Title: BUL2 – Ubiquitin ligase-binding protein BUL2, Saccharomyces cerevisiae

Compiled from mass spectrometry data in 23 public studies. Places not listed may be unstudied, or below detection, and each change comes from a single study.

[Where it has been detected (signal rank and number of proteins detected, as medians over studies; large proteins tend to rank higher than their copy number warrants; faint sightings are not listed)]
  cultured cells	no. 2100 of 4000 (17 studies, middle half 1700 to 2400)

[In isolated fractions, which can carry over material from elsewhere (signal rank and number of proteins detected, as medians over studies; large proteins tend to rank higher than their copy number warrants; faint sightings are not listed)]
  cultured cells, nucleus	no. 970 of 3400 (1 study)

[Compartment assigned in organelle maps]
  cytosol	yeast cells

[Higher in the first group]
  30 min recovery vs YPE growth, wild type, in Saccharomyces cerevisiae cells: 1.6× (n=3)
  2 h recovery vs YPE growth, wild type, in Saccharomyces cerevisiae cells: 2× (n=3)

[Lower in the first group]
  2 h glycerol at 37°C vs glucose, wild type, in Saccharomyces cerevisiae BY4741 cells: 2.2× (n=4)
  desiccated and rehydrated soluble fraction vs total lysate, in clarified lysate of Saccharomyces cerevisiae BY4742 cells from log-phase culture: 1.6× (n=3)

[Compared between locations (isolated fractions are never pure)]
  Elo3-isolated ER membranes vs whole cell lysate, in Saccharomyces cerevisiae cells expressing Elo3 bait grown in SCD complete medium: 1.4× higher (n=3)
  Rtn1-isolated ER membranes vs whole cell lysate, in Saccharomyces cerevisiae cells expressing Rtn1 bait grown in SCD complete medium: 1.6× higher (n=3)

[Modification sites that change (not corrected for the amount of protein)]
  S21 phosphorylation (Q03758): starvation vs exponential growth, in Saccharomyces cerevisiae BY4741 cells: 5.4× higher (n=2)
  S68 phosphorylation (Q03758): heat shock vs exponential growth, both untreated, in Saccharomyces cerevisiae cells grown in SD medium: quantified only in exponential untreated (n=3)
  S68 phosphorylation (Q03758): nitrogen starvation vs exponential growth, wild type, in Saccharomyces cerevisiae wild-type cells grown in synthetic dextrose complete medium: 9.6× lower (n=6)
  S68 phosphorylation (Q03758): starvation vs exponential growth, in Saccharomyces cerevisiae BY4741 cells: 4.8× higher (n=2)
  T182 phosphorylation (Q03758): nitrogen starvation vs exponential growth, wild type, in Saccharomyces cerevisiae wild-type cells grown in synthetic dextrose complete medium: 2.8× higher (n=6)
  T22 phosphorylation (Q03758): PKA inhibitor vs untreated, in exponential growth, in Saccharomyces cerevisiae cells grown in SD medium: 5.6× lower (n=3)
  T22 phosphorylation (Q03758): 8 days of starvation vs exponential growth, both untreated, in Saccharomyces cerevisiae cells grown in SD medium: 6.9× lower (n=3)
  T22 phosphorylation (Q03758): heat shock vs exponential growth, both untreated, in Saccharomyces cerevisiae cells grown in SD medium: 6.8× lower (n=3)
  T22 phosphorylation (Q03758): nitrogen starvation vs exponential growth, wild type, in Saccharomyces cerevisiae wild-type cells grown in synthetic dextrose complete medium: 3.7× lower (n=6)
  T69 phosphorylation (Q03758): rapamycin for 1 h vs untreated, in npr1 deletion cells, in Saccharomyces cerevisiae cells grown in synthetic dextrose complete medium: 1.5× lower (n=3)